Protein content of mouse liver resolved by two-dimensional gel electrophoresis [1-417 of 2502]

Pooled mouse liver protein was separated by isoelectric point and then by size on two-dimensional gels. Each gel was cut into 63 equal grid sections, including regions with no visible stained spots. Every section was digested with trypsin and analysed by mass spectrometry, and the signal was summed across each whole gel. Separating intact proteins first allows different modified or size variants of the same protein (proteoforms) to land in different gel positions.

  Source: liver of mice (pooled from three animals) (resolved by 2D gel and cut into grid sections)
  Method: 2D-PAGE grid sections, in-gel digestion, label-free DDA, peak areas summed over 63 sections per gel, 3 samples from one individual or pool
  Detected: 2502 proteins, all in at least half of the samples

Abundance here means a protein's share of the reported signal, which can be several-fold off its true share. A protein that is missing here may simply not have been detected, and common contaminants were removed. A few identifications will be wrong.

ATP synthase F(1) complex catalytic subunit beta, mitochondrial (Atp5f1b): 3.9%; Carbamoyl-phosphate synthase [ammonia], mitochondrial (Cps1): 3.7%; Carbonic anhydrase 3 (Ca3): 2.9%; Beta-globin (Hbb-bs): 2.5%; Catalase (Cat): 2.2%; Arginase-1 (Arg1): 2%; ATP synthase F(1) complex subunit alpha, mitochondrial (Atp5f1a): 1.9%; Regucalcin (Rgn): 1.9%; Argininosuccinate synthase (Ass1): 1.9%; Fatty acid-binding protein, liver (Fabp1): 1.8%; Superoxide dismutase [Cu-Zn] (Sod1): 1.5%; Fructose-bisphosphate aldolase B (Aldob): 1.4%; Betaine--homocysteine S-methyltransferase 1 (Bhmt): 1.3%; 60 kDa heat shock protein, mitochondrial (Hspd1): 1.2%; Ornithine transcarbamylase, mitochondrial (Otc): 1.2%; 3-ketoacyl-CoA thiolase, mitochondrial (Acaa2): 1.2%; Albumin (Alb): 1.1%; Aldehyde dehydrogenase, mitochondrial (Aldh2): 1%; Fructose-1,6-bisphosphatase 1 (Fbp1): 0.98%; Alpha globin 1 (Hba-a1): 0.9%; Sorbitol dehydrogenase (Sord): 0.9%; Actin, cytoplasmic 2 (Actg1): 0.89%.
Alpha-enolase (Eno1): 0.84%; Endoplasmic reticulum chaperone BiP (Hspa5): 0.83%; Keratin, type I cytoskeletal 18 (Krt18): 0.8%; Hydroxymethylglutaryl-CoA synthase, mitochondrial (Hmgcs2): 0.8%; Alcohol dehydrogenase 1 (Adh1): 0.77%; Uricase (Uox): 0.77%; Adenosylhomocysteinase (Ahcy): 0.76%; Glutathione S-transferase A3 (Gsta3): 0.73%; 3-hydroxyanthranilate 3,4-dioxygenase (Haao): 0.7%; Protein disulfide-isomerase (P4hb): 0.69%; Acyl-CoA-binding protein (Dbi): 0.67%; 4-hydroxyphenylpyruvate dioxygenase (Hpd): 0.67%; Methylmalonate-semialdehyde/malonate-semialdehyde dehydrogenase [acylating], mitochondrial (Aldh6a1): 0.65%; Acetyl-CoA acetyltransferase, mitochondrial (Acat1): 0.61%; Protein disulfide-isomerase A3 (Pdia3): 0.59%; Glutathione S-transferase P 1 (Gstp1): 0.59%; Electron transfer flavoprotein subunit alpha, mitochondrial (Etfa): 0.57%; ATP synthase peripheral stalk subunit d, mitochondrial (Atp5pd): 0.55%; Stress-70 protein, mitochondrial (Hspa9): 0.51%; Aldehyde dehydrogenase 1A1 (Aldh1a1): 0.51%; Cytochrome b5 (Cyb5a): 0.5%; Heat shock cognate 71 kDa protein (Hspa8): 0.49%.
Glycine N-methyltransferase (Gnmt): 0.48%; Cytosolic 10-formyltetrahydrofolate dehydrogenase (Aldh1l1): 0.48%; Fumarylacetoacetase (Fah): 0.47%; S-adenosylmethionine synthase isoform type-1 (Mat1a): 0.45%; Keratin, type II cytoskeletal 8 (Krt8): 0.45%; Argininosuccinate lyase (Asl): 0.44%; Glutamate dehydrogenase 1, mitochondrial (Glud1): 0.44%; Sarcosine dehydrogenase, mitochondrial (Sardh): 0.43%; Triosephosphate isomerase (Tpi1): 0.41%; Peroxiredoxin-1 (Prdx1): 0.41%; Isocitrate dehydrogenase [NADP] cytoplasmic (Idh1): 0.41%; Peroxiredoxin-6 (Prdx6): 0.39%; Electron transfer flavoprotein subunit beta (Etfb): 0.38%; Thiosulfate sulfurtransferase (Tst): 0.37%; Peptidyl-prolyl cis-trans isomerase A (Ppia): 0.36%; 2-iminobutanoate/2-iminopropanoate deaminase (Rida): 0.36%; Adenosine kinase (Adk): 0.36%; Phosphoglycerate kinase 1 (Pgk1): 0.35%; Enoyl-CoA hydratase, mitochondrial (Echs1): 0.35%; Delta-1-pyrroline-5-carboxylate dehydrogenase, mitochondrial (Aldh4a1): 0.33%; Aspartate aminotransferase, mitochondrial (Got2): 0.32%; Estradiol 17 beta-dehydrogenase 5 (Akr1c6): 0.32%.
Glutathione S-transferase P 2 (Gstp2): 0.32%; Malate dehydrogenase (Mdh1): 0.32%; Cytochrome b-c1 complex subunit 1, mitochondrial (Uqcrc1): 0.3%; Indolethylamine N-methyltransferase (Inmt): 0.3%; D-dopachrome decarboxylase (Ddt): 0.29%; Glutathione S-transferase Mu 1 (Gstm1): 0.27%; Apolipoprotein A-I (Apoa1): 0.27%; Aspartate aminotransferase, cytoplasmic (Got1): 0.27%; Prohibitin 1 (Phb1): 0.26%; Dimethylglycine dehydrogenase, mitochondrial (Dmgdh): 0.26%; Ornithine aminotransferase, mitochondrial (Oat): 0.26%; Lactoylglutathione lyase (Glo1): 0.26%; Short-chain specific acyl-CoA dehydrogenase, mitochondrial (Acads): 0.25%; Flavin reductase (NADPH) (Blvrb): 0.25%; Superoxide dismutase [Mn], mitochondrial (Sod2): 0.25%; Putative protein-lysine deacylase ABHD14B (Abhd14b): 0.25%; Glutamine synthetase (Glul): 0.25%; Aldo-keto reductase family 1 member A1 (Akr1a1): 0.24%; Hydroxyacyl-coenzyme A dehydrogenase, mitochondrial (Hadh): 0.24%; 2-hydroxyacyl-CoA lyase 1 (Hacl1): 0.24%; Pyruvate carboxylase (Pcx): 0.23%; Pyruvate carboxylase, mitochondrial (Pc): 0.23%.
Electron transfer flavoprotein subunit beta (Etfbl): 0.22%; Succinate--CoA ligase [GDP-forming] subunit beta, mitochondrial (Suclg2): 0.22%; Histone H4 (H4c1): 0.22%; SEC14-like protein 2 (Sec14l2): 0.21%; UTP--glucose-1-phosphate uridylyltransferase (Ugp2): 0.21%; Medium-chain specific acyl-CoA dehydrogenase, mitochondrial (Acadm): 0.21%; Cytosol aminopeptidase (Lap3): 0.21%; Aldehyde dehydrogenase X, mitochondrial (Aldh1b1): 0.21%; Bifunctional epoxide hydrolase 2 (Ephx2): 0.2%; Isovaleryl-CoA dehydrogenase, mitochondrial (Ivd): 0.2%; Aspartate dehydrogenase domain-containing protein (Aspdh): 0.19%; Inorganic pyrophosphatase (Ppa1): 0.19%; S-methylmethionine--homocysteine S-methyltransferase BHMT2 (Bhmt2): 0.19%; Ferritin heavy chain (Fth1): 0.19%; Serine hydroxymethyltransferase, cytosolic (Shmt1): 0.19%; Transketolase (Tkt): 0.19%; 2,4-dienoyl-CoA reductase [(3E)-enoyl-CoA-producing], mitochondrial (Decr1): 0.19%; Pterin-4-alpha-carbinolamine dehydratase (Pcbd1): 0.18%; 10 kDa heat shock protein, mitochondrial (Hspe1): 0.18%; 3-hydroxyisobutyrate dehydrogenase, mitochondrial (Hibadh): 0.18%; Maleylacetoacetate isomerase (Gstz1): 0.18%; Adenylate kinase 2, mitochondrial (Ak2): 0.18%.
Elongation factor Tu, mitochondrial (Tufm): 0.18%; ATP synthase F(1) complex subunit gamma, mitochondrial (Atp5f1c): 0.17%; Purine nucleoside phosphorylase (Pnp): 0.17%; Carboxylesterase 1D (Ces1d): 0.17%; Serine hydrolase BPHL (Bphl): 0.17%; Phenylalanine-4-hydroxylase (Pah): 0.17%; Cytochrome b-c1 complex subunit 2, mitochondrial (Uqcrc2): 0.16%; Vimentin (Vim): 0.16%; 4-trimethylaminobutyraldehyde dehydrogenase (Aldh9a1): 0.16%; Formimidoyltransferase-cyclodeaminase (Ftcd): 0.16%; Phosphoglycerate mutase 1 (Pgam1): 0.16%; Cytochrome c oxidase subunit 5A, mitochondrial (Cox5a): 0.16%; Protein NDRG2 (Ndrg2): 0.16%; Trifunctional enzyme subunit beta, mitochondrial (Hadhb): 0.16%; Succinate dehydrogenase [ubiquinone] flavoprotein subunit, mitochondrial (Sdha): 0.15%; Trifunctional enzyme subunit alpha, mitochondrial (Hadha): 0.15%; Proteasome activator complex subunit 1 (Psme1): 0.15%; 10 kDa heat shock protein, mitochondrial (Hspe1-rs1): 0.15%; Dihydrolipoyl dehydrogenase, mitochondrial (Dld): 0.15%; Thioredoxin-dependent peroxide reductase, mitochondrial (Prdx3): 0.15%; Aldo-keto reductase family 1 member D1 (Akr1d1): 0.14%; Peroxisomal bifunctional enzyme (Ehhadh): 0.14%.
Malate dehydrogenase, mitochondrial (Mdh2): 0.14%; Aconitate hydratase, mitochondrial (Aco2): 0.14%; Probable imidazolonepropionase (Amdhd1): 0.14%; Glutathione S-transferase theta-1 (Gstt1): 0.14%; Nicotinate-nucleotide pyrophosphorylase [carboxylating] (Qprt): 0.14%; Triokinase/FMN cyclase (Tkfc): 0.14%; Phosphoglucomutase-1 (Pgm1): 0.13%; Mitochondrial peptide methionine sulfoxide reductase (Msra): 0.13%; Isocitrate dehydrogenase [NADP], mitochondrial (Idh2): 0.13%; Fumarate hydratase, mitochondrial (Fh): 0.13%; Prelamin-A/C (Lmna): 0.13%; Phenazine biosynthesis-like protein domain containing 1 (Pbld1): 0.13%; Histidine ammonia-lyase (Hal): 0.13%; Peroxisomal multifunctional enzyme type 2 (Hsd17b4): 0.13%; Serotransferrin (Tf): 0.13%; Sepiapterin reductase (Spr): 0.13%; Ketohexokinase (Khk): 0.13%; Dihydropteridine reductase (Qdpr): 0.13%; Sterol carrier protein 2 (Scp2): 0.13%; Parkinson disease protein 7 homolog (Park7): 0.13%; Prohibitin-2 (Phb2): 0.12%; Transaldolase (Taldo1): 0.12%.
Glutathione S-transferase A4 (Gsta4): 0.12%; Hemoglobin subunit alpha (Hba): 0.12%; D-beta-hydroxybutyrate dehydrogenase, mitochondrial (Bdh1): 0.12%; Elongation factor 1-alpha 1 (Eef1a1): 0.12%; Purine nucleoside phosphorylase (Gm49342): 0.12%; Annexin A5 (Anxa5): 0.12%; S-formylglutathione hydrolase (Esd): 0.12%; Trans-1,2-dihydrobenzene-1,2-diol dehydrogenase (Dhdh): 0.11%; Apolipoprotein E (Apoe): 0.11%; Cytochrome b5 type B (Cyb5b): 0.11%; Sulfite oxidase, mitochondrial (Suox): 0.11%; Phenazine biosynthesis-like domain-containing protein 2 (Pbld2): 0.11%; Heat shock protein HSP 90-beta (Hsp90ab1): 0.11%; 2-oxoisovalerate dehydrogenase subunit alpha (Bckdha): 0.11%; Dihydropyrimidinase (Dpys): 0.11%; C-1-tetrahydrofolate synthase, cytoplasmic (Mthfd1): 0.1%; Glutathione S-transferase Mu 2 (Gstm2): 0.1%; Glutathione S-transferase omega-1 (Gsto1): 0.1%; Transitional endoplasmic reticulum ATPase (Vcp): 0.1%; Delta(3,5)-Delta(2,4)-dienoyl-CoA isomerase, mitochondrial (Ech1): 0.1%; Endoribonuclease LACTB2 (Lactb2): 0.1%; Myoglobin (Mb): 0.099%.
Small ribosomal subunit protein RACK1 (Rack1): 0.098%; Guanidino acid hydrolase, mitochondrial (Agmat): 0.098%; L-lactate dehydrogenase A chain (Ldha): 0.097%; Purine nucleoside phosphorylase (Pnp2): 0.096%; Alcohol dehydrogenase class-3 (Adh5): 0.095%; Cytochrome b-c1 complex subunit Rieske, mitochondrial (Uqcrfs1): 0.095%; Hydroxymethylglutaryl-CoA lyase, mitochondrial (Hmgcl): 0.093%; 3-hydroxyisobutyryl-CoA hydrolase, mitochondrial (Hibch): 0.093%; Glutathione S-transferase theta-3 (Gstt3): 0.093%; Omega-amidase NIT2 (Nit2): 0.093%; Pyruvate kinase (Pklr): 0.092%; Glutaryl-CoA dehydrogenase, mitochondrial (Gcdh): 0.092%; Hydroxyacylglutathione hydrolase, mitochondrial (Hagh): 0.092%; Sulfotransferase 1 family member D1 (Sult1d1): 0.09%; 3-alpha-hydroxysteroid dehydrogenase type 1 (Akr1c14): 0.088%; Elongation factor 2 (Eef2): 0.088%; Homogentisate 1,2-dioxygenase (Hgd): 0.087%; Long-chain specific acyl-CoA dehydrogenase, mitochondrial (Acadl): 0.086%; Membrane-associated progesterone receptor component 1 (Pgrmc1): 0.085%; Alpha-aminoadipic semialdehyde dehydrogenase (Aldh7a1): 0.085%; Cathepsin B (Ctsb): 0.085%; Endoplasmin (Hsp90b1): 0.085%.
Glycine N-acyltransferase-like protein (Gm4952): 0.084%; Peroxiredoxin-5, mitochondrial (Prdx5): 0.084%; NADH dehydrogenase [ubiquinone] iron-sulfur protein 3, mitochondrial (Ndufs3): 0.084%; Pyruvate dehydrogenase E1 component subunit beta, mitochondrial (Pdhb): 0.083%; Cytochrome c oxidase subunit 5B, mitochondrial (Cox5b): 0.083%; 3-ketoacyl-CoA thiolase B, peroxisomal (Acaa1b): 0.083%; 3-mercaptopyruvate sulfurtransferase (Mpst): 0.082%; Small ribosomal subunit protein uS2 (Rpsa): 0.082%; MICOS complex subunit Mic60 (Immt): 0.081%; Very long-chain specific acyl-CoA dehydrogenase, mitochondrial (Acadvl): 0.081%; Glycerol-3-phosphate dehydrogenase [NAD(+)], cytoplasmic (Gpd1): 0.081%; Serine hydroxymethyltransferase, mitochondrial (Shmt2): 0.079%; Carboxymethylenebutenolidase homolog (Cmbl): 0.078%; Tetratricopeptide repeat protein 36 (Ttc36): 0.078%; 40S ribosomal protein S12 (Rps12): 0.077%; Lipoamide acyltransferase component of branched-chain alpha-keto acid dehydrogenase complex, mitochondrial (Dbt): 0.076%; Eukaryotic initiation factor 4A-I (Eif4a1): 0.076%; Glyoxylate reductase/hydroxypyruvate reductase (Grhpr): 0.076%; Adenosine 5'-monophosphoramidase HINT1 (Hint1): 0.076%; NADH dehydrogenase [ubiquinone] iron-sulfur protein 2, mitochondrial (Ndufs2): 0.075%; Rho GDP-dissociation inhibitor 1 (Arhgdia): 0.075%; GTP:AMP phosphotransferase AK3, mitochondrial (Ak3): 0.074%.
Protein disulfide-isomerase A6 (Pdia6): 0.074%; Ester hydrolase C11orf54 homolog (Q91V76): 0.072%; Ribosyldihydronicotinamide dehydrogenase [quinone] (Nqo2): 0.072%; Persulfide dioxygenase ETHE1, mitochondrial (Ethe1): 0.071%; N(G),N(G)-dimethylarginine dimethylaminohydrolase 1 (Ddah1): 0.071%; RIKEN cDNA 4931406C07 gene (4931406C07Rik): 0.071%; Ubiquinone biosynthesis protein COQ9, mitochondrial (Coq9): 0.07%; Cystathionine beta-synthase (Cbs): 0.07%; Fatty acid synthase (Fasn): 0.07%; 2-aminomuconic semialdehyde dehydrogenase (Aldh8a1): 0.069%; Ubiquitin-ribosomal protein eS31 fusion protein (Rps27a): 0.069%; 4-hydroxy-2-oxoglutarate aldolase, mitochondrial (Hoga1): 0.069%; Delta-aminolevulinic acid dehydratase (Alad): 0.069%; Non-selective voltage-gated ion channel VDAC1 (Vdac1): 0.068%; KxDL motif-containing protein 1 (Kxd1): 0.068%; Ubiquitin-ribosomal protein eL40 fusion protein (Uba52): 0.068%; Propionyl-CoA carboxylase alpha chain, mitochondrial (Pcca): 0.067%; Peroxiredoxin-4 (Prdx4): 0.067%; NADH-cytochrome b5 reductase 3 (Cyb5r3): 0.066%; Glutathione peroxidase 1 (Gpx1): 0.065%; Ribosome-binding protein 1 (Rrbp1): 0.065%; GrpE protein homolog 1, mitochondrial (Grpel1): 0.065%.
Leukocyte elastase inhibitor A (Serpinb1a): 0.064%; Protein NipSnap homolog 1 (Nipsnap1): 0.064%; 14-3-3 protein epsilon (Ywhae): 0.064%; 3-hydroxyacyl-CoA dehydrogenase type-2 (Hsd17b10): 0.064%; Pancreatic alpha-amylase 2a5 (Amy2a5): 0.063%; Cytoplasmic aconitate hydratase (Aco1): 0.063%; Carbonyl reductase [NADPH] 1 (Cbr1): 0.063%; NADP-dependent malic enzyme (Me1): 0.063%; Proteasome subunit alpha type-3 (Psma3): 0.062%; Cytochrome c oxidase subunit 6A1, mitochondrial (Cox6a1): 0.062%; Heterogeneous nuclear ribonucleoprotein K (Hnrnpk): 0.062%; Cytochrome c oxidase subunit 4 isoform 1, mitochondrial (Cox4i1): 0.061%; Small ribosomal subunit protein uS3 (Rps3): 0.061%; Fatty acid-binding protein 5 (Fabp5): 0.061%; Glutamine amidotransferase-like class 1 domain-containing protein 3, mitochondrial (Gatd3): 0.06%; ATP synthase peripheral stalk subunit b, mitochondrial (Atp5pb): 0.058%; Small ribosomal subunit protein uS10 (Rps20): 0.058%; N-fatty-acyl-amino acid synthase/hydrolase PM20D1 (Pm20d1): 0.057%; Na(+)/H(+) exchange regulatory cofactor NHE-RF1 (Nherf1): 0.057%; 26S proteasome regulatory subunit 6B (Psmc4): 0.056%; Electron transfer flavoprotein-ubiquinone oxidoreductase, mitochondrial (Etfdh): 0.056%; Proteasome subunit alpha type-1 (Psma1): 0.056%.
Cystathionine gamma-lyase (Cth): 0.056%; Succinate--CoA ligase [ADP-forming] subunit beta, mitochondrial (Sucla2): 0.056%; NADH-ubiquinone oxidoreductase 75 kDa subunit, mitochondrial (Ndufs1): 0.056%; Guanidinoacetate N-methyltransferase (Gamt): 0.055%; Aflatoxin B1 aldehyde reductase member 2 (Akr7a2): 0.055%; Quinone oxidoreductase (Cryz): 0.055%; Adenosine 5'-monophosphoramidase HINT2 (Hint2): 0.055%; Creatine kinase M-type (Ckm): 0.055%; Thioredoxin domain-containing protein 5 (Txndc5): 0.054%; UMP-CMP kinase (Cmpk1): 0.054%; Enoyl-CoA hydratase domain-containing protein 3, mitochondrial (Echdc3): 0.053%; T-complex protein 1 subunit epsilon (Cct5): 0.052%; Transthyretin (Ttr): 0.051%; Heterogeneous nuclear ribonucleoprotein A2/B1 (Hnrnpa2b1): 0.051%; Pyridoxine-5'-phosphate oxidase (Pnpo): 0.051%; Predicted gene 11100 (Gm11100): 0.051%; SEC14-like protein 4 (Sec14l4): 0.051%; T-complex protein 1 subunit beta (Cct2): 0.05%; 14-3-3 protein gamma (Ywhag): 0.05%; Fatty acid-binding protein, intestinal (Fabp2): 0.05%; Catechol O-methyltransferase (Comt): 0.05%; Proteasome subunit alpha type-6 (Psma6): 0.05%.
Nucleobindin-1 (Nucb1): 0.05%; Alanine--glyoxylate aminotransferase (Agxt): 0.049%; Glyceraldehyde-3-phosphate dehydrogenase (Gapdh): 0.048%; Pyruvate dehydrogenase E1 component subunit alpha, somatic form, mitochondrial (Pdha1): 0.048%; Carnitine O-palmitoyltransferase 2, mitochondrial (Cpt2): 0.047%; Methanethiol oxidase (Selenbp1): 0.047%; Macrophage migration inhibitory factor (Mif): 0.047%; Small COPII coat GTPase SAR1B (Sar1b): 0.046%; Peroxisomal sarcosine oxidase (Pipox): 0.046%; Tropomyosin alpha-3 chain (Tpm3): 0.046%; NADH dehydrogenase [ubiquinone] 1 alpha subcomplex subunit 10, mitochondrial (Ndufa10): 0.046%; Proteasome activator complex subunit 2 (Psme2): 0.046%; 26S proteasome regulatory subunit 6A (Psmc3): 0.046%; High mobility group box 1 (Hmgb1): 0.045%; Deaminated glutathione amidase (Nit1): 0.044%; Stress-induced-phosphoprotein 1 (Stip1): 0.044%; Cathepsin D (Ctsd): 0.044%; Methylcrotonoyl-CoA carboxylase beta chain, mitochondrial (Mccc2): 0.043%; Protein CREG1 (Creg1): 0.043%; Heat shock protein 75 kDa, mitochondrial (Trap1): 0.043%; alpha-amylase (Amy2a1): 0.043%; 6-phosphogluconolactonase (Pgls): 0.043%.
Ethanolamine-phosphate cytidylyltransferase (Pcyt2): 0.042%; Carbonic anhydrase 2 (Ca2): 0.042%; Rab GDP dissociation inhibitor beta (Gdi2): 0.042%; Annexin A4 (Anxa4): 0.042%; Sulfotransferase (Sult1a1): 0.041%; Galactose mutarotase (Galm): 0.041%; Succinate--CoA ligase [ADP/GDP-forming] subunit alpha, mitochondrial (Suclg1): 0.041%; Glycine N-acyltransferase (Glyat): 0.041%; Annexin (Anxa6): 0.041%; Glyceraldehyde-3-phosphate dehydrogenase (Gapdhrt2): 0.04%; 14-3-3 protein zeta/delta (Ywhaz): 0.039%; (3R)-3-hydroxyacyl-CoA dehydrogenase (Hsd17b8): 0.039%; N-acyl-aromatic-L-amino acid amidohydrolase (carboxylate-forming) (Acy3): 0.039%; Dihydrolipoyllysine-residue succinyltransferase component of 2-oxoglutarate dehydrogenase complex, mitochondrial (Dlst): 0.039%; NADH dehydrogenase [ubiquinone] iron-sulfur protein 6, mitochondrial (Ndufs6): 0.039%; Proteasome subunit beta type-4 (Psmb4): 0.039%; Lamin-B1 (Lmnb1): 0.038%; Kynurenine--oxoglutarate transaminase 3 (Kyat3): 0.038%; Glutamine amidotransferase like class 1 domain containing 3A (Gatd3a): 0.038%; UDP-glucose 6-dehydrogenase (Ugdh): 0.038%; Myosin light chain 1/3, skeletal muscle isoform (Myl1): 0.038%; Peptidyl-prolyl cis-trans isomerase B (Ppib): 0.038%.
Glyoxalase domain-containing protein 4 (Glod4): 0.038%; Medium-chain acyl-CoA ligase ACSF2, mitochondrial (Acsf2): 0.038%; NADH dehydrogenase [ubiquinone] flavoprotein 2, mitochondrial (Ndufv2): 0.037%; Antithrombin-III (Serpinc1): 0.037%; Multifunctional protein CAD (Cad): 0.037%; Citrate synthase, mitochondrial (Cs): 0.036%; 5-hydroxyisourate hydrolase (Urah): 0.036%; Isocitrate dehydrogenase [NAD] subunit alpha, mitochondrial (Idh3a): 0.036%; Inorganic pyrophosphatase 2, mitochondrial (Ppa2): 0.036%; Myosin regulatory light chain 11 (Myl11): 0.036%; Peroxisomal trans-2-enoyl-CoA reductase (Pecr): 0.036%; L-xylulose reductase (Dcxr): 0.036%; Vitamin D-binding protein (Gc): 0.035%; L-serine dehydratase/L-threonine deaminase (Sds): 0.035%; Myosin light chain, phosphorylatable, fast skeletal muscle (Mylpf): 0.035%; Selenide, water dikinase 2 (Sephs2): 0.035%; 26S proteasome regulatory subunit 7 (Psmc2): 0.035%; Radixin (Rdx): 0.034%; Glycogen phosphorylase, liver form (Pygl): 0.034%; Choline dehydrogenase, mitochondrial (Chdh): 0.034%; Acyl-coenzyme A synthetase ACSM1, mitochondrial (Acsm1): 0.034%; Large ribosomal subunit protein uL11 (Rpl12): 0.034%.
Glutaminase liver isoform, mitochondrial (Gls2): 0.033%; Alpha-1-antitrypsin 1-4 (Serpina1d): 0.033%; Cytochrome c oxidase subunit 6C (Cox6c): 0.033%; Cytochrome b-c1 complex subunit 7 (Uqcrb): 0.033%; Probable D-lactate dehydrogenase, mitochondrial (Ldhd): 0.033%; Actin-related protein 2/3 complex subunit 2 (Arpc2): 0.033%; NAD kinase 2, mitochondrial (Nadk2): 0.032%; Endoplasmic reticulum resident protein 44 (Erp44): 0.032%; Peptidyl-prolyl cis-trans isomerase FKBP4 (Fkbp4): 0.032%; Pregnancy zone protein (Pzp): 0.032%; Tetratricopeptide repeat protein 38 (Ttc38): 0.031%; Na(+)/H(+) exchange regulatory cofactor NHE-RF3 (Pdzk1): 0.031%; 26S proteasome non-ATPase regulatory subunit 7 (Psmd7): 0.031%; Proteasome subunit alpha type-2 (Psma2): 0.031%; Dihydrolipoyllysine-residue acetyltransferase component of pyruvate dehydrogenase complex, mitochondrial (Dlat): 0.031%; Heterogeneous nuclear ribonucleoprotein F (Hnrnpf): 0.031%; Pyridoxal kinase (Pdxk): 0.031%; T-complex protein 1 subunit alpha (Tcp1): 0.03%; Cysteine sulfinic acid decarboxylase (Csad): 0.03%; Acireductone dioxygenase (Adi1): 0.03%; Ras-related protein Rab-14 (Rab14): 0.03%; Phosphatidylethanolamine-binding protein 1 (Pebp1): 0.03%.
Alpha-aminoadipic semialdehyde synthase, mitochondrial (Aass): 0.03%; Large ribosomal subunit protein uL10 (Rplp0): 0.03%; Proteasome subunit alpha type-5 (Psma5): 0.03%; Alpha-2-macroglobulin receptor-associated protein (Lrpap1): 0.03%; Urocanate hydratase (Uroc1): 0.03%; Myosin light chain 3 (Myl3): 0.03%; Tropomyosin 3, related sequence 7 (Tpm3-rs7): 0.029%; T-complex protein 1 subunit gamma (Cct3): 0.029%; 3-ketoacyl-CoA thiolase A, peroxisomal (Acaa1a): 0.029%; Haloacid dehalogenase-like hydrolase domain-containing protein 3 (Hdhd3): 0.028%; Elongation factor 1-gamma (Eef1g): 0.028%; Calreticulin (Calr): 0.028%; All-trans-retinol dehydrogenase [NAD(+)] ADH7 (Adh7): 0.028%; Small ribosomal subunit protein eS1 (Rps3a): 0.028%; Myosin-9 (Myh9): 0.028%; Apolipoprotein A-IV (Apoa4): 0.028%; Proteasome subunit alpha type-4 (Psma4): 0.028%; Peroxiredoxin-2 (Prdx2): 0.027%; NADH dehydrogenase [ubiquinone] 1 alpha subcomplex subunit 5 (Ndufa5): 0.027%; Nesprin-1 (Syne1): 0.027%; Desmin (Des): 0.027%; Transferrin (Trf): 0.027%.
2-amino-3-ketobutyrate coenzyme A ligase, mitochondrial (Gcat): 0.026%; ATP synthase peripheral stalk subunit F6, mitochondrial (Atp5pf): 0.026%; Hemopexin (Hpx): 0.026%; Cytochrome c1, heme protein, mitochondrial (Cyc1): 0.026%; 2-oxoisovalerate dehydrogenase subunit beta, mitochondrial (Bckdhb): 0.026%; 26S proteasome regulatory subunit 10B (Psmc6): 0.026%; Eukaryotic translation initiation factor 3 subunit I (Eif3i): 0.026%; F-actin-capping protein subunit alpha-2 (Capza2): 0.026%; Eukaryotic translation initiation factor 4B (Eif4b): 0.026%; Adenylate kinase 4, mitochondrial (Ak4): 0.026%; Glutathione S-transferase theta-2 (Gstt2): 0.026%; Methylcrotonoyl-CoA carboxylase subunit alpha, mitochondrial (Mccc1): 0.026%; Cathepsin Z (Ctsz): 0.025%; 26S proteasome non-ATPase regulatory subunit 11 (Psmd11): 0.025%; N-acyl-aliphatic-L-amino acid amidohydrolase (Acy1): 0.025%; Nucleoside diphosphate kinase (Nme1nme2): 0.025%; Apoptosis-inducing factor 1, mitochondrial (Aifm1): 0.025%; Nucleoside diphosphate kinase B (Nme2): 0.025%; Plastin-3 (Pls3): 0.025%; Hypoxia up-regulated protein 1 (Hyou1): 0.025%; Glutathione S-transferase kappa 1 (Gstk1): 0.024%.

Mitochondrial ATP synthase subunits and the full urea cycle (carbamoyl-phosphate synthase 1, ornithine transcarbamylase, argininosuccinate synthase and lyase, arginase-1) are among the most abundant proteins, alongside regucalcin and liver fatty acid-binding protein. Keratins 8 and 18, the intermediate filament pair of hepatocytes, are also prominent. Haemoglobin indicates some residual blood, and amounts here depend on how well each protein enters the gel and is recovered from it. The extract was pooled from three animals, so the replicate gels describe one preparation and not variation between mice.